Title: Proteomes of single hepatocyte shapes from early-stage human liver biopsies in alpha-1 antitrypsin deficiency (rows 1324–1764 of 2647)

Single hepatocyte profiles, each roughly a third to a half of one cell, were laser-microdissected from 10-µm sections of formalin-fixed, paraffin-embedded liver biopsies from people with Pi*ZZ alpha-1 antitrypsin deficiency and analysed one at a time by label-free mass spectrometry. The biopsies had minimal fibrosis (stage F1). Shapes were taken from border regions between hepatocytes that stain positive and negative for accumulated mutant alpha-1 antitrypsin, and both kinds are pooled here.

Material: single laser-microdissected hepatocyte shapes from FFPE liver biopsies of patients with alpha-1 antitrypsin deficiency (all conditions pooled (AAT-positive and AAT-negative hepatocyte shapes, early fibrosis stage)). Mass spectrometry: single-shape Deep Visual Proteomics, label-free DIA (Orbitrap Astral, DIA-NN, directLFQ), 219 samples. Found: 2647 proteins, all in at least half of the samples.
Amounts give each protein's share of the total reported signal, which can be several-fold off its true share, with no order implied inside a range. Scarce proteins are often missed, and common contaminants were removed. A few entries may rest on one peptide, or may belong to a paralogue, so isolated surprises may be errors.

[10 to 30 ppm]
- AAMDC, Mth938 domain-containing protein [Q9H7C9]
- ABCB4, Phosphatidylcholine translocator ABCB4 [P21439]
- ABCC2, ATP-binding cassette sub-family C member 2 [Q92887]
- ABCF1, ATP-binding cassette sub-family F member 1 [Q8NE71]
- ACACA, Acetyl-CoA carboxylase 1 [Q13085]
- ACAD10, Acyl-CoA dehydrogenase family member 10 [Q6JQN1]
- ACAD8, Isobutyryl-CoA dehydrogenase, mitochondrial [Q9UKU7]
- ACADL, Long-chain specific acyl-CoA dehydrogenase, mitochondrial [P28330]
- ACIN1, Apoptotic chromatin condensation inducer in the nucleus [Q9UKV3]
- ACOT12, Acetyl-coenzyme A thioesterase [Q8WYK0]
- ACOT4, Peroxisomal succinyl-coenzyme A thioesterase [Q8N9L9]
- ACOT8, Acyl-coenzyme A thioesterase 8 [O14734]
- ACSF3, Malonate--CoA ligase ACSF3, mitochondrial [Q4G176]
- ACSL4, Long-chain-fatty-acid--CoA ligase 4 [O60488]
- ADAR, Double-stranded RNA-specific adenosine deaminase [P55265]
- ADH7, All-trans-retinol dehydrogenase [NAD(+)] ADH7 [P40394]
- ADSL, Adenylosuccinate lyase [P30566]
- ADSS1, Adenylosuccinate synthetase isozyme 1 [Q8N142]
- AGPAT2, 1-acyl-sn-glycerol-3-phosphate acyltransferase beta [O15120]
- AHSG, Alpha-2-HS-glycoprotein [P02765]
- AIMP1, Aminoacyl tRNA synthase complex-interacting multifunctional protein 1 [Q12904]
- AKR1B1, Aldo-keto reductase family 1 member B1 [P15121]
- ALCAM, CD166 antigen [Q13740]
- ALDH18A1, Delta-1-pyrroline-5-carboxylate synthase [P54886]
- ALDH1A2, Retinal dehydrogenase 2 [O94788]
- ALG5, Dolichyl-phosphate beta-glucosyltransferase [Q9Y673]
- AMPD2, AMP deaminase 2 [Q01433]
- ANXA9, Annexin A9 [O76027]
- APOA4, Apolipoprotein A-IV [P06727]
- APOC2, Apolipoprotein C-II [P02655]
- APOH, Beta-2-glycoprotein 1 [P02749]
- AQP9, Aquaporin-9 [O43315]
- ARF5, ADP-ribosylation factor 5 [P84085]
- ARFGAP2, ADP-ribosylation factor GTPase-activating protein 2 [Q8N6H7]
- ARL1, ADP-ribosylation factor-like protein 1 [P40616]
- ARL6IP1, ADP-ribosylation factor-like protein 6-interacting protein 1 [Q15041]
- ARL8B, ADP-ribosylation factor-like protein 8B [Q9NVJ2]
- ARPC1A, Actin-related protein 2/3 complex subunit 1A [Q92747]
- ARPC5L, Actin-related protein 2/3 complex subunit 5-like protein [Q9BPX5]
- ARSA, Arylsulfatase A [P15289]
- ASGR2, Asialoglycoprotein receptor 2 [P07307]
- ASPG, 60 kDa lysophospholipase [Q86U10]
- ATP13A1, Endoplasmic reticulum transmembrane helix translocase [Q9HD20]
- ATP5MK, ATP synthase F(0) complex subunit k, mitochondrial [Q96IX5]
- ATP6V0D1, V-type proton ATPase subunit d 1 [P61421]
- ATP6V1B2, V-type proton ATPase subunit B, brain isoform [P21281]
- ATP6V1G1, V-type proton ATPase subunit G 1 [O75348]
- BCKDK, Branched-chain alpha-ketoacid dehydrogenase kinase [O14874]
- BCL2L13, Bcl-2-like protein 13 [Q9BXK5]
- BCO2, Carotenoid-cleaving dioxygenase, mitochondrial [Q9BYV7]
- BCS1L, Mitochondrial chaperone BCS1 [Q9Y276]
- BID, BH3-interacting domain death agonist [P55957]
- BSG, Basigin [P35613]
- C1QA, Complement C1q subcomponent subunit A [P02745]
- C1S, Complement C1s subcomponent [P09871]
- C2orf72, Uncharacterized protein C2orf72 [A6NCS6]
- C9, Complement component C9 [P02748]
- CA5A, Carbonic anhydrase 5A, mitochondrial [P35218]
- CAD, Multifunctional protein CAD [P27708]
- CALU, Calumenin [O43852]
- CAPN2, Calpain-2 catalytic subunit [P17655]
- CAPRIN1, Caprin-1 [Q14444]
- CARS1, Cysteine--tRNA ligase, cytoplasmic [P49589]
- CAST, Calpastatin [P20810]
- CAVIN1, Caveolae-associated protein 1 [Q6NZI2]
- CCAR2, Cell cycle and apoptosis regulator protein 2 [Q8N163]
- CCT6B, T-complex protein 1 subunit zeta-2 [Q92526]
- CD81, CD81 antigen [P60033]
- CDC37, Hsp90 co-chaperone Cdc37 [Q16543]
- CDH1, Cadherin-1 [P12830]
- CEACAM1, Cell adhesion molecule CEACAM1 [P13688]
- CENPV, Centromere protein V [Q7Z7K6]
- CFH, Complement factor H [P08603]
- CHCHD2P9/CHCHD2, Putative coiled-coil-helix-coiled-coil-helix domain-containing protein CHCHD2P9, mitochondrial [Q5T1J5]
- CHMP4B, Charged multivesicular body protein 4b [Q9H444]
- CIRBP, Cold-inducible RNA-binding protein [Q14011]
- CISD2, CDGSH iron-sulfur domain-containing protein 2 [Q8N5K1]
- CLIC1, Chloride intracellular channel protein 1 [O00299]
- CLINT1, Clathrin interactor 1 [Q14677]
- CLPP, ATP-dependent Clp protease proteolytic subunit, mitochondrial [Q16740]
- CLPTM1, Putative lipid scramblase CLPTM1 [O96005]
- CLPTM1L, Lipid scramblase CLPTM1L [Q96KA5]
- CNTN1, Contactin-1 [Q12860]
- COA3, Cytochrome c oxidase assembly factor 3 homolog, mitochondrial [Q9Y2R0]
- COA6, Cytochrome c oxidase assembly factor 6 homolog [Q5JTJ3]
- COBLL1, Cordon-bleu protein-like 1 [Q53SF7]
- COMT, Catechol O-methyltransferase [P21964]
- COPS4, COP9 signalosome complex subunit 4 [Q9BT78]
- COQ6, Ubiquinone biosynthesis monooxygenase COQ6, mitochondrial [Q9Y2Z9]
- CORO1A, Coronin-1A [P31146]
- CORO1B, Coronin-1B [Q9BR76]
- COX5A, Cytochrome c oxidase subunit 5A, mitochondrial [P20674]
- CPOX, Oxygen-dependent coproporphyrinogen-III oxidase, mitochondrial [P36551]
- CPQ, Carboxypeptidase Q [Q9Y646]
- CPSF7, Cleavage and polyadenylation specificity factor subunit 7 [Q8N684]
- CREG1, Protein CREG1 [O75629]
- CRIP2, Cysteine-rich protein 2 [P52943]
- CRKL, Crk-like protein [P46109]
- CRYM, Ketimine reductase mu-crystallin [Q14894]
- CSDE1, Cold shock domain-containing protein E1 [O75534]
- CSK, Tyrosine-protein kinase CSK [P41240]
- CSNK2A1, Casein kinase II subunit alpha [P68400]
- CTBP1, C-terminal-binding protein 1 [Q13363]
- CTSA, Lysosomal protective protein [P10619]
- CYFIP1, Cytoplasmic FMR1-interacting protein 1 [Q7L576]
- CYP4F12, Cytochrome P450 4F12 [Q9HCS2]
- CYP4V2, Cytochrome P450 4V2 [Q6ZWL3]
- D2HGDH, D-2-hydroxyglutarate dehydrogenase, mitochondrial [Q8N465]
- DAZAP1, DAZ-associated protein 1 [Q96EP5]
- DDX19A, ATP-dependent RNA helicase DDX19A [Q9NUU7]
- DDX23, Probable ATP-dependent RNA helicase DDX23 [Q9BUQ8]
- DDX46, Probable ATP-dependent RNA helicase DDX46 [Q7L014]
- DERL1, Derlin-1 [Q9BUN8]
- DHX15, ATP-dependent RNA helicase DHX15 [O43143]
- DMD, Dystrophin [P11532]
- DNAJA1, DnaJ homolog subfamily A member 1 [P31689]
- DNAJA2, DnaJ homolog subfamily A member 2 [O60884]
- DNAJB11, DnaJ homolog subfamily B member 11 [Q9UBS4]
- DNAJC11, DnaJ homolog subfamily C member 11 [Q9NVH1]
- DNAJC3, DnaJ homolog subfamily C member 3 [Q13217]
- DNASE2, Deoxyribonuclease-2-alpha [O00115]
- DNM2, Dynamin-2 [P50570]
- DPM1, Dolichol-phosphate mannosyltransferase subunit 1 [O60762]
- DPM3, Dolichol-phosphate mannosyltransferase subunit 3 [Q9P2X0]
- DPP4, Dipeptidyl peptidase 4 [P27487]
- DSTN, Destrin [P60981]
- DTYMK, Thymidylate kinase [P23919]
- EARS2, Nondiscriminating glutamyl-tRNA synthetase EARS2, mitochondrial [Q5JPH6]
- EEFSEC, Selenocysteine-specific elongation factor [P57772]
- EFHD2, EF-hand domain-containing protein D2 [Q96C19]
- EHD3, EH domain-containing protein 3 [Q9NZN3]
- EHD4, EH domain-containing protein 4 [Q9H223]
- EIF1AY/EIF1AX, Eukaryotic translation initiation factor 1A, Y-chromosomal [O14602]
- EIF1B/EIF1, Eukaryotic translation initiation factor 1b [O60739]
- EIF2B3, Translation initiation factor eIF2B subunit gamma [Q9NR50]
- EIF2S2, Eukaryotic translation initiation factor 2 subunit 2 [P20042]
- EIF2S3/EIF2S3B, Eukaryotic translation initiation factor 2 subunit 3 [P41091]
- EIF3H, Eukaryotic translation initiation factor 3 subunit H [O15372]
- EIF3I, Eukaryotic translation initiation factor 3 subunit I [Q13347]
- EIF3J, Eukaryotic translation initiation factor 3 subunit J [O75822]
- EIF3K, Eukaryotic translation initiation factor 3 subunit K [Q9UBQ5]
- EIF4A2, Eukaryotic initiation factor 4A-II [Q14240]
- EIF4B, Eukaryotic translation initiation factor 4B [P23588]
- EIF4E, Eukaryotic translation initiation factor 4E [P06730]
- EIF5B, Eukaryotic translation initiation factor 5B [O60841]
- EIF6, Eukaryotic translation initiation factor 6 [P56537]
- EMC1, ER membrane protein complex subunit 1 [Q8N766]
- ENDOG, Endonuclease G, mitochondrial [Q14249]
- ENPEP, Glutamyl aminopeptidase [Q07075]
- ERG28, Ergosterol biosynthetic protein 28 homolog [Q9UKR5]
- ERLIN1, Erlin-1 [O75477]
- ETHE1, Persulfide dioxygenase ETHE1, mitochondrial [O95571]
- EXOC3L4, Exocyst complex component 3-like protein 4 [Q17RC7]
- FAF2, FAS-associated factor 2 [Q96CS3]
- FAM162A, Protein FAM162A [Q96A26]
- FARP1, FERM, ARHGEF and pleckstrin domain-containing protein 1 [Q9Y4F1]
- FARSA, Phenylalanine--tRNA ligase alpha subunit [Q9Y285]
- FKBP1A, Peptidyl-prolyl cis-trans isomerase FKBP1A [P62942]
- FLII, Protein flightless-1 homolog [Q13045]
- FLOT1, Flotillin-1 [O75955]
- FLOT2, Flotillin-2 [Q14254]
- FMC1, Protein FMC1 homolog [Q96HJ9]
- FUCA1, Tissue alpha-L-fucosidase [P04066]
- FXN, Frataxin, mitochondrial [Q16595]
- GALNT2, Polypeptide N-acetylgalactosaminyltransferase 2 [Q10471]
- GBP1, Guanylate-binding protein 1 [P32455]
- GC, Vitamin D-binding protein [P02774]
- GCAT, 2-amino-3-ketobutyrate coenzyme A ligase, mitochondrial [O75600]
- GCKR, Glucokinase regulatory protein [Q14397]
- GGACT, Gamma-glutamylaminecyclotransferase [Q9BVM4]
- GGT1, Glutathione hydrolase 1 proenzyme [P19440]
- GK, Glycerol kinase [P32189]
- GLRX5, Glutaredoxin-related protein 5, mitochondrial [Q86SX6]
- GMPR2, GMP reductase 2 [Q9P2T1]
- GNAI2, Guanine nucleotide-binding protein G(i) subunit alpha-2 [P04899]
- GORASP2, Golgi reassembly-stacking protein 2 [Q9H8Y8]
- GOSR2, Golgi SNAP receptor complex member 2 [O14653]
- GPAM, Glycerol-3-phosphate acyltransferase 1, mitochondrial [Q9HCL2]
- GPS1, COP9 signalosome complex subunit 1 [Q13098]
- GRPEL1, GrpE protein homolog 1, mitochondrial [Q9HAV7]
- GSPT1, Eukaryotic peptide chain release factor GTP-binding subunit ERF3A [P15170]
- GSTP1, Glutathione S-transferase P [P09211]
- GTF2I, General transcription factor II-I [P78347]
- H2AZ1/H2AZ2, Histone H2A.Z [P0C0S5]
- HDHD2, Haloacid dehalogenase-like hydrolase domain-containing protein 2 [Q9H0R4]
- HDHD5, Haloacid dehalogenase-like hydrolase domain-containing 5 [Q9BXW7]
- HKDC1, Hexokinase HKDC1 [Q2TB90]
- HLA-C, HLA class I histocompatibility antigen, C alpha chain [P10321]
- HMGB3, High mobility group protein B3 [O15347]
- HMOX1, Heme oxygenase 1 [P09601]
- HNRNPH3, Heterogeneous nuclear ribonucleoprotein H3 [P31942]
- HPRT1, Hypoxanthine-guanine phosphoribosyltransferase [P00492]
- HPX, Hemopexin [P02790]
- HTATIP2, Protein HTATIP2 [Q9BUP3]
- HTRA2, Serine protease HTRA2, mitochondrial [O43464]
- HUWE1, E3 ubiquitin-protein ligase HUWE1 [Q7Z6Z7]
- IAH1, Isoamyl acetate-hydrolyzing esterase 1 homolog [Q2TAA2]
- IDE, Insulin-degrading enzyme [P14735]
- IGKV3-20, Immunoglobulin kappa variable 3-20 [P01619]
- IGKV3D-11/IGKV3-11, Immunoglobulin kappa variable 3D-11 [A0A0A0MRZ8]
- IGKV3D-20, Immunoglobulin kappa variable 3D-20 [A0A0C4DH25]
- ILVBL, 2-hydroxyacyl-CoA lyase 2 [A1L0T0]
- IMPDH2, Inosine-5'-monophosphate dehydrogenase 2 [P12268]
- INF2, Inverted formin-2 [Q27J81]
- IPO5, Importin-5 [O00410]
- IYD, Iodotyrosine deiodinase 1 [Q6PHW0]
- JCHAIN, Immunoglobulin J chain [P01591]
- JPT2, Jupiter microtubule associated homolog 2 [Q9H910]
- KARS1, Lysine--tRNA ligase [Q15046]
- KIF5B, Kinesin-1 heavy chain [P33176]
- KNG1, Kininogen-1 [P01042]
- KRAS, GTPase KRas [P01116]
- L2HGDH, L-2-hydroxyglutarate dehydrogenase, mitochondrial [Q9H9P8]
- LAMTOR1, Ragulator complex protein LAMTOR1 [Q6IAA8]
- LARP1, La-related protein 1 [Q6PKG0]
- LDAH, Lipid droplet-associated hydrolase [Q9H6V9]
- LDHAL6B, L-lactate dehydrogenase A-like 6B [Q9BYZ2]
- LETM1, Mitochondrial proton/calcium exchanger protein [O95202]
- LGALS1, Galectin-1 [P09382]
- LIN7C, Protein lin-7 homolog C [Q9NUP9]
- LMO7, LIM domain only protein 7 [Q8WWI1]
- LPP, Lipoma-preferred partner [Q93052]
- LRBA, Lipopolysaccharide-responsive and beige-like anchor protein [P50851]
- LRPAP1, Alpha-2-macroglobulin receptor-associated protein [P30533]
- LRRFIP1, Leucine-rich repeat flightless-interacting protein 1 [Q32MZ4]
- LSM3, U6 snRNA-associated Sm-like protein LSm3 [P62310]
- LSM6, U6 snRNA-associated Sm-like protein LSm6 [P62312]
- LSM8, U6 snRNA-associated Sm-like protein LSm8 [O95777]
- LYPLAL1, Lysophospholipase-like protein 1 [Q5VWZ2]
- MACF1, Microtubule-actin cross-linking factor 1, isoforms 1/2/3/4/5 [Q9UPN3]
- MACROD1, ADP-ribose glycohydrolase MACROD1 [Q9BQ69]
- MACROH2A2, Core histone macro-H2A.2 [Q9P0M6]
- MAN2C1, Alpha-mannosidase 2C1 [Q9NTJ4]
- MARS1, Methionine--tRNA ligase, cytoplasmic [P56192]
- MECP2, Methyl-CpG-binding protein 2 [P51608]
- MGAT1, Alpha-1,3-mannosyl-glycoprotein 2-beta-N-acetylglucosaminyltransferase [P26572]
- MGLL, Monoglyceride lipase [Q99685]
- MIF, Macrophage migration inhibitory factor [P14174]
- MOV10, Helicase MOV-10 [Q9HCE1]
- MPI, Mannose-6-phosphate isomerase [P34949]
- MRPL49, Large ribosomal subunit protein mL49 [Q13405]
- MT-CO3, Cytochrome c oxidase subunit 3 [P00414]
- MT-CYB, Cytochrome b [P00156]
- MTX2, Metaxin-2 [O75431]
- MUCL1, Mucin-like protein 1 [Q96DR8]
- MVD, Diphosphomevalonate decarboxylase [P53602]
- MYG1, MYG1 exonuclease [Q9HB07]
- NAGA, Alpha-N-acetylgalactosaminidase [P17050]
- NDUFA12, NADH dehydrogenase [ubiquinone] 1 alpha subcomplex subunit 12 [Q9UI09]
- NDUFA7, NADH dehydrogenase [ubiquinone] 1 alpha subcomplex subunit 7 [O95182]
- NDUFB2, NADH dehydrogenase [ubiquinone] 1 beta subcomplex subunit 2, mitochondrial [O95178]
- NDUFB8, NADH dehydrogenase [ubiquinone] 1 beta subcomplex subunit 8, mitochondrial [O95169]
- NDUFS7, NADH dehydrogenase [ubiquinone] iron-sulfur protein 7, mitochondrial [O75251]
- NEDD8, Ubiquitin-like protein NEDD8 [Q15843]
- NEK9, Serine/threonine-protein kinase Nek9 [Q8TD19]
- NFIA, Nuclear factor 1 A-type [Q12857]
- NFS1, Cysteine desulfurase [Q9Y697]
- NHERF2, Na(+)/H(+) exchange regulatory cofactor NHE-RF2 [Q15599]
- NMT1, Glycylpeptide N-tetradecanoyltransferase 1 [P30419]
- NOLC1, Nucleolar and coiled-body phosphoprotein 1 [Q14978]
- NOMO1, BOS complex subunit NOMO1 [Q15155]
- NUCB2, Nucleobindin-2 [P80303]
- NUDT16, U8 snoRNA-decapping enzyme [Q96DE0]
- NUDT21, Cleavage and polyadenylation specificity factor subunit 5 [O43809]
- NUMA1, Nuclear mitotic apparatus protein 1 [Q14980]
- NUP93, Nuclear pore complex protein Nup93 [Q8N1F7]
- OCIAD2, OCIA domain-containing protein 2 [Q56VL3]
- OPA1, Dynamin-like GTPase OPA1, mitochondrial [O60313]
- OSBP, Oxysterol-binding protein 1 [P22059]
- OSTF1, Osteoclast-stimulating factor 1 [Q92882]
- OTUB1, Ubiquitin thioesterase OTUB1 [Q96FW1]
- OXSR1, Serine/threonine-protein kinase OSR1 [O95747]
- PACSIN3, Protein kinase C and casein kinase substrate in neurons protein 3 [Q9UKS6]
- PALMD, Palmdelphin [Q9NP74]
- PBXIP1, Pre-B-cell leukemia transcription factor-interacting protein 1 [Q96AQ6]
- PCTP, Phosphatidylcholine transfer protein [Q9UKL6]
- PCYT1A, Choline-phosphate cytidylyltransferase A [P49585]
- PDCD5, Programmed cell death protein 5 [O14737]
- PDE12, 2',5'-phosphodiesterase 12 [Q6L8Q7]
- PDXP, Chronophin [Q96GD0]
- PEX11G, Peroxisomal membrane protein 11C [Q96HA9]
- PEX14, Peroxisomal membrane protein PEX14 [O75381]
- PHKA2, Phosphorylase b kinase regulatory subunit alpha, liver isoform [P46019]
- PHYKPL, 5-phosphohydroxy-L-lysine phospho-lyase [Q8IUZ5]
- PICALM, Phosphatidylinositol-binding clathrin assembly protein [Q13492]
- PITPNB, Phosphatidylinositol transfer protein beta isoform [P48739]
- PITRM1, Presequence protease, mitochondrial [Q5JRX3]
- PLAA, Phospholipase A-2-activating protein [Q9Y263]
- PLIN4, Perilipin-4 [Q96Q06]
- PMVK, Phosphomevalonate kinase [Q15126]
- PNN, Pinin [Q9H307]
- PPCS, Phosphopantothenate--cysteine ligase [Q9HAB8]
- PPM1A, Protein phosphatase 1A [P35813]
- PPP2R2A, Serine/threonine-protein phosphatase 2A 55 kDa regulatory subunit B alpha isoform [P63151]
- PREB, Guanine nucleotide-exchange factor SEC12 [Q9HCU5]
- PREP, Prolyl endopeptidase [P48147]
- PRH1, Salivary acidic proline-rich phosphoprotein 1/2 [P02810]
- PRKAB2, 5'-AMP-activated protein kinase subunit beta-2 [O43741]
- PRKACA, cAMP-dependent protein kinase catalytic subunit alpha [P17612]
- PRODH2, Hydroxyproline dehydrogenase [Q9UF12]
- PRPSAP1, Phosphoribosyl pyrophosphate synthase-associated protein 1 [Q14558]
- PRPSAP2, Phosphoribosyl pyrophosphate synthase-associated protein 2 [O60256]
- PSAP, Prosaposin [P07602]
- PSMB9, Proteasome subunit beta type-9 [P28065]
- PSMD14, 26S proteasome non-ATPase regulatory subunit 14 [O00487]
- PSMD9, 26S proteasome non-ATPase regulatory subunit 9 [O00233]
- PTER, N-acetyltaurine hydrolase [Q96BW5]
- PTPA, Serine/threonine-protein phosphatase 2A activator [Q15257]
- PUF60, Poly(U)-binding-splicing factor PUF60 [Q9UHX1]
- PYM1, Partner of Y14 and mago [Q9BRP8]
- RAB18, Ras-related protein Rab-18 [Q9NP72]
- RAB5A, Ras-related protein Rab-5A [P20339]
- RAB5B, Ras-related protein Rab-5B [P61020]
- RAB6A, Ras-related protein Rab-6A [P20340]
- RANBP3, Ran-binding protein 3 [Q9H6Z4]
- RBM10, RNA-binding protein 10 [P98175]
- RBM39, RNA-binding protein 39 [Q14498]
- RBM8A, RNA-binding protein 8A [Q9Y5S9]
- RCC1, Regulator of chromosome condensation [P18754]
- RHOA, Transforming protein RhoA [P61586]
- ROCK1, Rho-associated protein kinase 1 [Q13464]
- RPA1, Replication protein A 70 kDa DNA-binding subunit [P27694]
- RPL14, Large ribosomal subunit protein eL14 [P50914]
- RPL18A, Large ribosomal subunit protein eL20 [Q02543]
- RPL27, Large ribosomal subunit protein eL27 [P61353]
- RPL32, Large ribosomal subunit protein eL32 [P62910]
- RPL36, Large ribosomal subunit protein eL36 [Q9Y3U8]
- RPL37A, Large ribosomal subunit protein eL43 [P61513]
- RPLP1, Large ribosomal subunit protein P1 [P05386]
- RRAS2, Ras-related protein R-Ras2 [P62070]
- RSL1D1, Ribosomal L1 domain-containing protein 1 [O76021]
- RTN4, Reticulon-4 [Q9NQC3]
- RUVBL1, RuvB-like 1 [Q9Y265]
- S100A10, Protein S100-A10 [P60903]
- S100A13, Protein S100-A13 [Q99584]
- SAMHD1, Deoxynucleoside triphosphate triphosphohydrolase SAMHD1 [Q9Y3Z3]
- SAMM50, Sorting and assembly machinery component 50 homolog [Q9Y512]
- SAR1A, Small COPII coat GTPase SAR1A [Q9NR31]
- SCFD1, Sec1 family domain-containing protein 1 [Q8WVM8]
- SCRIB, Protein scribble homolog [Q14160]
- SCRN2, Secernin-2 [Q96FV2]
- SDC1, Syndecan-1 [P18827]
- SDF2L1, Stromal cell-derived factor 2-like protein 1 [Q9HCN8]
- SEC14L4, SEC14-like protein 4 [Q9UDX3]
- SEC23B, Protein transport protein Sec23B [Q15437]
- SEC24D, Protein transport protein Sec24D [O94855]
- SEPTIN7, Septin-7 [Q16181]
- SERPINA5, Plasma serine protease inhibitor [P05154]
- SERPINB9, Serpin B9 [P50453]
- SERPIND1, Heparin cofactor 2 [P05546]
- SERPINF1, Pigment epithelium-derived factor [P36955]
- SERPINF2, Alpha-2-antiplasmin [P08697]
- SERPINH1, Serpin H1 [P50454]
- SF1, Splicing factor 1 [Q15637]
- SF3A1, Splicing factor 3A subunit 1 [Q15459]
- SF3B4, Splicing factor 3B subunit 4 [Q15427]
- SFXN5, Sideroflexin-5 [Q8TD22]
- SH3BGRL2, SH3 domain-binding glutamic acid-rich-like protein 2 [Q9UJC5]
- SHPK, Sedoheptulokinase [Q9UHJ6]
- SHTN1, Shootin-1 [A0MZ66]
- SIAE, Sialate O-acetylesterase [Q9HAT2]
- SIRT3, NAD-dependent protein deacetylase sirtuin-3, mitochondrial [Q9NTG7]
- SKP1, S-phase kinase-associated protein 1 [P63208]
- SLC22A7, Solute carrier family 22 member 7 [Q9Y694]
- SLC27A3, Long-chain fatty acid transport protein 3 [Q5K4L6]
- SLC39A14, Metal cation symporter ZIP14 [Q15043]
- SLC8A2, Sodium/calcium exchanger 2 [Q9UPR5]
- SMC1A, Structural maintenance of chromosomes protein 1A [Q14683]
- SNRNP70, U1 small nuclear ribonucleoprotein 70 kDa [P08621]
- SNRPE, Small nuclear ribonucleoprotein E [P62304]
- SNTB1, Beta-1-syntrophin [Q13884]
- SNX1, Sorting nexin-1 [Q13596]
- SNX3, Sorting nexin-3 [O60493]
- SPCS1, Signal peptidase complex subunit 1 [Q9Y6A9]
- SPCS3, Signal peptidase complex subunit 3 [P61009]
- SRP14, Signal recognition particle 14 kDa protein [P37108]
- SRP54, Signal recognition particle subunit SRP54 [P61011]
- SRP68, Signal recognition particle subunit SRP68 [Q9UHB9]
- SRP72, Signal recognition particle subunit SRP72 [O76094]
- SRP9, Signal recognition particle 9 kDa protein [P49458]
- SRRM2, Serine/arginine repetitive matrix protein 2 [Q9UQ35]
- SRRT, Serrate RNA effector molecule homolog [Q9BXP5]
- SRSF5, Serine/arginine-rich splicing factor 5 [Q13243]
- STAU1, Double-stranded RNA-binding protein Staufen homolog 1 [O95793]
- STT3B, Dolichyl-diphosphooligosaccharide--protein glycosyltransferase subunit STT3B [Q8TCJ2]
- STUB1, E3 ubiquitin-protein ligase CHIP [Q9UNE7]
- SUCLA2, Succinate--CoA ligase [ADP-forming] subunit beta, mitochondrial [Q9P2R7]
- SUGT1, Protein SGT1 homolog [Q9Y2Z0]
- SULT1B1, Sulfotransferase 1B1 [O43704]
- SURF4, Surfeit locus protein 4 [O15260]
- SYPL1, Synaptophysin-like protein 1 [Q16563]
- TACO1, Translational activator of cytochrome c oxidase 1 [Q9BSH4]
- TAGLN, Transgelin [Q01995]
- TANGO2, Transport and Golgi organization protein 2 homolog [Q6ICL3]
- TAT, Tyrosine aminotransferase [P17735]
- TFR2, Transferrin receptor protein 2 [Q9UP52]
- THEM6, Protein THEM6 [Q8WUY1]
- THOP1, Thimet oligopeptidase [P52888]
- TIAL1, Nucleolysin TIAR [Q01085]
- TIMM44, Mitochondrial import inner membrane translocase subunit TIM44 [O43615]
- TIMM9, Mitochondrial import inner membrane translocase subunit Tim9 [Q9Y5J7]
- TJP2, Tight junction protein 2 [Q9UDY2]
- TK2, Thymidine kinase 2, mitochondrial [O00142]
- TM7SF2, Delta(14)-sterol reductase TM7SF2 [O76062]
- TMEM205, Transmembrane protein 205 [Q6UW68]
- TMEM33, Transmembrane protein 33 [P57088]
- TNS1, Tensin-1 [Q9HBL0]
- TOM1, Target of Myb1 membrane trafficking protein [O60784]
- TPT1, Translationally-controlled tumor protein [P13693]
- TRAPPC3, Trafficking protein particle complex subunit 3 [O43617]
- TTC36, Tetratricopeptide repeat protein 36 [A6NLP5]
- TTLL12, Tubulin--tyrosine ligase-like protein 12 [Q14166]
- TWF1, Twinfilin-1 [Q12792]
- TXNDC12, Thioredoxin domain-containing protein 12 [O95881]
- TXNL1, Thioredoxin-like protein 1 [O43396]
- TXNRD1, Thioredoxin reductase 1, cytoplasmic [Q16881]
- UAP1, UDP-N-acetylhexosamine pyrophosphorylase [Q16222]
- UBA7, Ubiquitin-like modifier-activating enzyme 7 [P41226]
- UBE2D3/UBE2D2, Ubiquitin-conjugating enzyme E2 D3 [P61077]
- UBE2L3, Ubiquitin-conjugating enzyme E2 L3 [P68036]
- UBE2M, NEDD8-conjugating enzyme Ubc12 [P61081]
- UBR4, E3 ubiquitin-protein ligase UBR4 [Q5T4S7]
- UBXN4, UBX domain-containing protein 4 [Q92575]
- UCHL5, Ubiquitin carboxyl-terminal hydrolase isozyme L5 [Q9Y5K5]
- UFD1, Ubiquitin recognition factor in ER-associated degradation protein 1 [Q92890]
- UMPS, Uridine 5'-monophosphate synthase [P11172]
- UPF1, Regulator of nonsense transcripts 1 [Q92900]
- UQCRQ, Cytochrome b-c1 complex subunit 8 [O14949]
- UROD, Uroporphyrinogen decarboxylase [P06132]
- USP15, Ubiquitin carboxyl-terminal hydrolase 15 [Q9Y4E8]
- VAPA, Vesicle-associated membrane protein-associated protein A [Q9P0L0]
- VDAC3, Non-selective voltage-gated ion channel VDAC3 [Q9Y277]
- VPS25, Vacuolar protein-sorting-associated protein 25 [Q9BRG1]
- VPS26A, Vacuolar protein sorting-associated protein 26A [O75436]
- VPS4B, Vacuolar protein sorting-associated protein 4B [O75351]
- XPNPEP3, Xaa-Pro aminopeptidase 3 [Q9NQH7]
- XPO1, Exportin-1 [O14980]
- YWHAH, 14-3-3 protein eta [Q04917]
- ZC3HAV1, Zinc finger CCCH-type antiviral protein 1 [Q7Z2W4]
- ZG16B, Pancreatic adenocarcinoma up-regulated factor [Q96DA0]
- ZYX, Zyxin [Q15942]